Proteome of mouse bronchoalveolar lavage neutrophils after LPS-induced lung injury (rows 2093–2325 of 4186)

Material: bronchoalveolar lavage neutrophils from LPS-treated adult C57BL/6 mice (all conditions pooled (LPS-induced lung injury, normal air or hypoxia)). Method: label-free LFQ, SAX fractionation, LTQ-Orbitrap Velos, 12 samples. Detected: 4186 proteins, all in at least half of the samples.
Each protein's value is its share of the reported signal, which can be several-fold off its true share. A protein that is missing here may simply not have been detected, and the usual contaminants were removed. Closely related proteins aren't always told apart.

| gene name | accession | share (ppm) | found in |
| --- | --- | --- | --- |
| Ubxn6 | Q99PL6 | 20 | 12/12 |
| Efl1 | Q8C0D5 | 20 | 12/12 |
| Gbf1 | Q6DFZ1 | 20 | 12/12 |
| Tspan14 | Q8QZY6 | 20 | 12/12 |
| Epb41 | P48193 | 20 | 12/12 |
| Acbd3 | Q8BMP6 | 20 | 12/12 |
| Lrrc8d | Q8BGR2 | 20 | 12/12 |
| Clec2d | Q91V08 | 20 | 12/12 |
| Pira12 | E9Q1Z6 | 20 | 12/12 |
| Rflnb | Q5SVD0 | 19 | 12/12 |
| Trim5 | E9PV98 | 19 | 12/12 |
| Siglec12 | Q91Y57 | 19 | 12/12 |
| Cd274 | Q9EP73 | 19 | 12/12 |
| Larp7 | Q05CL8 | 19 | 12/12 |
| Map1s | Q8C052 | 19 | 12/12 |
| Tmed5 | Q9CXE7 | 19 | 11/12 |
| Arhgef18 | Q6P9R4 | 19 | 12/12 |
| Arhgef7 | Q9ES28 | 19 | 12/12 |
| Ric8a | Q3TIR3 | 19 | 12/12 |
| Iah1 | Q9DB29 | 19 | 12/12 |
| Hectd3 | Q3U487 | 19 | 12/12 |
| Srpk2 | O54781 | 19 | 12/12 |
| Hspa2 | P17156 | 19 | 12/12 |
| Tomm40 | Q9QYA2 | 19 | 12/12 |
| Trappc10 | Q3TLI0 | 19 | 12/12 |
| Srsf5 | O35326 | 19 | 12/12 |
| Gphn | Q8BUV3 | 19 | 12/12 |
| Oat | P29758 | 19 | 12/12 |
| Ccr1 | P51675 | 19 | 12/12 |
| Abcd2 | Q61285 | 19 | 12/12 |
| Raf1 | Q99N57 | 19 | 12/12 |
| Acat2 | Q8CAY6 | 19 | 12/12 |
| Npl | Q9DCJ9 | 19 | 12/12 |
| Dop1b | Q3UHQ6 | 19 | 12/12 |
| Ppp1r3d | A2AJW4 | 19 | 12/12 |
| Gcc1 | Q9D4H2 | 19 | 12/12 |
| Faf1 | P54731 | 19 | 12/12 |
| Pgm3 | Q9CYR6 | 19 | 12/12 |
| Dennd4b | Q3U1Y4 | 19 | 12/12 |
| Dsp | E9Q557 | 19 | 10/12 |
| Smg1 | Q8BKX6 | 19 | 12/12 |
| Ptpn9 | O35239 | 19 | 12/12 |
| Ncor1 | Q60974 | 19 | 11/12 |
| Lsm14a | Q8K2F8 | 19 | 11/12 |
| Myadm | O35682 | 19 | 12/12 |
| Ppox | P51175 | 19 | 12/12 |
| Vps11 | Q91W86 | 19 | 12/12 |
| Spin1 | Q61142 | 19 | 12/12 |
| Nudt4 | Q8R2U6 | 19 | 12/12 |
| Ikbkb | O88351 | 19 | 12/12 |
| Pdzd8 | B9EJ80 | 19 | 12/12 |
| Rbm17 | Q8JZX4 | 18 | 12/12 |
| Plpbp | Q9Z2Y8 | 18 | 12/12 |
| Gabarapl2 | P60521 | 18 | 12/12 |
| Oasl1 | Q8VI94 | 18 | 12/12 |
| Eml4 | Q3UMY5 | 18 | 12/12 |
| Uba3 | Q8C878 | 18 | 12/12 |
| Sdhb | Q9CQA3 | 18 | 12/12 |
| Prdx3 | P20108 | 18 | 12/12 |
| Pcid2 | Q8BFV2 | 18 | 12/12 |
| Cers2 | Q924Z4 | 18 | 12/12 |
| Snx12 | O70493 | 18 | 12/12 |
| Ogfrl1 | Q8VE52 | 18 | 12/12 |
| Ddt | O35215 | 18 | 12/12 |
| Traf3ip3 | Q8C0G2 | 18 | 12/12 |
| Sema4d | O09126 | 18 | 12/12 |
| RtcA | Q9D7H3 | 18 | 12/12 |
| Dcun1d1 | Q9QZ73 | 18 | 12/12 |
| Gcnt2 | Q7TPQ8 | 18 | 12/12 |
| Wdr37 | Q8CBE3 | 18 | 12/12 |
| Exosc6 | Q8BTW3 | 18 | 12/12 |
| Spi1 | P17433 | 18 | 12/12 |
| Ctcf | Q61164 | 18 | 12/12 |
| Smarcc1 | P97496 | 18 | 12/12 |
| Pik3r4 | Q8VD65 | 18 | 12/12 |
| Nek7 | Q9ES74 | 18 | 12/12 |
| Stxbp3 | Q60770 | 18 | 12/12 |
| Antxr2 | Q6DFX2 | 18 | 12/12 |
| Tpd52l2 | Q9CYZ2 | 18 | 12/12 |
| N4bp1 | Q6A037 | 18 | 12/12 |
| Stat2 | Q9WVL2 | 18 | 12/12 |
| Cyth1 | Q9QX11 | 18 | 12/12 |
| Smap1 | Q91VZ6 | 18 | 12/12 |
| Sumo1 | P63166 | 18 | 12/12 |
| Map7d1 | A2AJI0 | 18 | 12/12 |
| Dip2b | Q3UH60 | 18 | 12/12 |
| Pigt | Q8BXQ2 | 18 | 12/12 |
| Arhgap27 | A2AB59 | 18 | 12/12 |
| Wdr11 | Q8K1X1 | 18 | 12/12 |
| Cyb5r1 | Q9DB73 | 18 | 12/12 |
| Akr1c13 | Q8VC28 | 18 | 12/12 |
| Denr | Q9CQJ6 | 18 | 12/12 |
| Prodh | Q9WU79 | 18 | 12/12 |
| Parp14 | Q2EMV9 | 18 | 12/12 |
| Rpl29 | P47915 | 18 | 11/12 |
| Numbl | O08919 | 18 | 11/12 |
| Rab9a | Q9R0M6 | 18 | 12/12 |
| Golga2 | Q921M4 | 18 | 12/12 |
| Sec61b | Q9CQS8 | 18 | 12/12 |
| Lypla1 | P97823 | 18 | 12/12 |
| Skic8 | Q9ERF3 | 18 | 12/12 |
| Rbbp5 | Q8BX09 | 18 | 12/12 |
| Fbxo22 | Q78JE5 | 18 | 12/12 |
| Rasa2 | P58069 | 18 | 12/12 |
| Washc4 | Q3UMB9 | 18 | 12/12 |
| Akt2 | Q60823 | 17 | 12/12 |
| Dennd10 | Q9D8N2 | 17 | 12/12 |
| Gale | Q8R059 | 17 | 12/12 |
| Sympk | Q80X82 | 17 | 12/12 |
| Trex1 | Q91XB0 | 17 | 12/12 |
| Rnaseh2b | Q80ZV0 | 17 | 12/12 |
| Hnmt | Q91VF2 | 17 | 12/12 |
| Rpl38 | Q9JJI8 | 17 | 12/12 |
| Atp5f1d | Q9D3D9 | 17 | 9/12 |
| Chm | Q9QXG2 | 17 | 12/12 |
| Rab3gap2 | Q8BMG7 | 17 | 12/12 |
| Pip4k2c | Q91XU3 | 17 | 12/12 |
| Usp8 | Q80U87 | 17 | 12/12 |
| Mob2 | Q8VI63 | 17 | 12/12 |
| Cdv3 | Q4VAA2 | 17 | 12/12 |
| Eif2ak2 | Q03963 | 17 | 12/12 |
| Lipa | Q9Z0M5 | 17 | 12/12 |
| Wdr48 | Q8BH57 | 17 | 11/12 |
| Ccdc93 | Q7TQK5 | 17 | 12/12 |
| Pak1 | O88643 | 17 | 12/12 |
| Prpf3 | Q922U1 | 17 | 12/12 |
| Crnkl1 | P63154 | 17 | 12/12 |
| Q9D937 | Q9D937 | 17 | 12/12 |
| Tpm1 | G5E8R2 | 17 | 12/12 |
| Crispld2 | Q8BZQ2 | 17 | 12/12 |
| Nit1 | Q8VDK1 | 17 | 12/12 |
| Sftpa1 | P35242 | 17 | 11/12 |
| Dtx3l | Q3UIR3 | 17 | 12/12 |
| Ints4 | Q8CIM8 | 17 | 12/12 |
| Cdk5 | P49615 | 17 | 12/12 |
| Cpt2 | P52825 | 17 | 12/12 |
| Tpp1 | O89023 | 17 | 12/12 |
| Rps28 | P62858 | 17 | 12/12 |
| Stfa3 | P35173 | 17 | 12/12 |
| Dnajc2 | P54103 | 17 | 12/12 |
| Ifit3 | Q64345 | 17 | 12/12 |
| Srpra | Q9DBG7 | 17 | 12/12 |
| Rpe | Q8VEE0 | 17 | 12/12 |
| C5 | P06684 | 17 | 12/12 |
| Atg5 | Q99J83 | 17 | 12/12 |
| Stap1 | Q9JM90 | 17 | 12/12 |
| Tbce | Q8CIV8 | 17 | 12/12 |
| Brox | Q8K2Q7 | 17 | 12/12 |
| Cyb5b | Q9CQX2 | 17 | 12/12 |
| Ass1 | P16460 | 17 | 12/12 |
| Xab2 | Q9DCD2 | 17 | 12/12 |
| Psap | Q61207 | 17 | 12/12 |
| Rida | P52760 | 17 | 12/12 |
| Selenof | Q9ERR7 | 17 | 12/12 |
| Odf2 | A3KGV1 | 17 | 12/12 |
| Iqsec1 | Q8R0S2 | 17 | 12/12 |
| Arl6ip5 | Q8R5J9 | 17 | 12/12 |
| Gsk3b | Q9WV60 | 17 | 12/12 |
| Rnaseh2a | Q9CWY8 | 17 | 12/12 |
| Nsdhl | Q9R1J0 | 17 | 12/12 |
| Soat1 | Q61263 | 17 | 12/12 |
| Ndrg1 | Q62433 | 16 | 12/12 |
| Suclg1 | Q9WUM5 | 16 | 12/12 |
| Rilpl2 | Q99LE1 | 16 | 12/12 |
| Ccz1 | Q8C1Y8 | 16 | 12/12 |
| Trappc2l | Q9JME7 | 16 | 12/12 |
| Lmna | P48678 | 16 | 12/12 |
| Tollip | Q9QZ06 | 16 | 12/12 |
| Ints3 | Q7TPD0 | 16 | 12/12 |
| Safb2 | Q80YR5 | 16 | 12/12 |
| Palm | Q9Z0P4 | 16 | 12/12 |
| Wdr26 | Q8C6G8 | 16 | 12/12 |
| Max | P28574 | 16 | 12/12 |
| Cul2 | Q9D4H8 | 16 | 12/12 |
| Fas | P25446 | 16 | 12/12 |
| Sirt7 | Q8BKJ9 | 16 | 12/12 |
| Sptlc1 | O35704 | 16 | 12/12 |
| Iars2 | Q8BIJ6 | 16 | 12/12 |
| Rer1 | Q9CQU3 | 16 | 12/12 |
| Mapre2 | Q8R001 | 16 | 12/12 |
| Tbc1d8 | Q9Z1A9 | 16 | 12/12 |
| Hibadh | Q99L13 | 16 | 12/12 |
| Tnfaip3 | Q60769 | 16 | 12/12 |
| Npc2 | Q9Z0J0 | 16 | 12/12 |
| Carhsp1 | Q9CR86 | 16 | 12/12 |
| Nit2 | Q9JHW2 | 16 | 12/12 |
| Vps33b | P59016 | 16 | 12/12 |
| Nxn | P97346 | 16 | 12/12 |
| Kifc1 | Q9QWT9 | 16 | 12/12 |
| Msh6 | P54276 | 16 | 12/12 |
| Tle3 | Q08122 | 16 | 12/12 |
| Alg2 | Q9DBE8 | 16 | 12/12 |
| Phactr2 | B1AVN9 | 16 | 12/12 |
| Ninj1 | O70131 | 16 | 12/12 |
| Ttll12 | Q3UDE2 | 16 | 12/12 |
| Ddx21 | Q9JIK5 | 16 | 12/12 |
| Mad1l1 | Q9WTX8 | 16 | 12/12 |
| Gcc2 | Q8CHG3 | 16 | 12/12 |
| Mob3a | Q8BSU7 | 16 | 10/12 |
| Gtf2f1 | Q3THK3 | 16 | 12/12 |
| Paxbp1 | P58501 | 16 | 12/12 |
| Dnajc7 | Q9QYI3 | 16 | 12/12 |
| Lgals9 | O08573 | 16 | 12/12 |
| Msh2 | P43247 | 16 | 12/12 |
| Far1 | Q922J9 | 16 | 12/12 |
| G3bp2 | P97379 | 16 | 12/12 |
| Prpsap1 | Q9D0M1 | 16 | 12/12 |
| Prps2 | Q9CS42 | 16 | 12/12 |
| Actr10 | Q9QZB7 | 16 | 12/12 |
| Cpsf2 | O35218 | 16 | 12/12 |
| Sphk2 | Q9JIA7 | 16 | 12/12 |
| Rbm12 | Q8R4X3 | 15 | 12/12 |
| Skp1 | Q9WTX5 | 15 | 12/12 |
| Pin4 | Q9CWW6 | 15 | 11/12 |
| Wdr33 | Q8K4P0 | 15 | 12/12 |
| Casp7 | P97864 | 15 | 12/12 |
| Slc25a13 | Q9QXX4 | 15 | 12/12 |
| Dhx29 | Q6PGC1 | 15 | 12/12 |
| Spg21 | Q9CQC8 | 15 | 12/12 |
| Papola | Q61183 | 15 | 12/12 |
| Kif21b | Q9QXL1 | 15 | 12/12 |
| Hdac2 | P70288 | 15 | 11/12 |
| Parp3 | Q3ULW8 | 15 | 12/12 |
| Smpdl3a | P70158 | 15 | 12/12 |
| Txndc12 | Q9CQU0 | 15 | 12/12 |
| Ubxn4 | Q8VCH8 | 15 | 10/12 |
| Fxr1 | Q61584 | 15 | 12/12 |
| Gpcpd1 | Q8C0L9 | 15 | 12/12 |
| Fam114a2 | Q8VE88 | 15 | 12/12 |
| Akr1b10 | G5E895 | 15 | 12/12 |
| Ripk3 | Q9QZL0 | 15 | 12/12 |
| Ppp4r2 | Q0VGB7 | 15 | 12/12 |
| Ctdp1 | Q7TSG2 | 15 | 12/12 |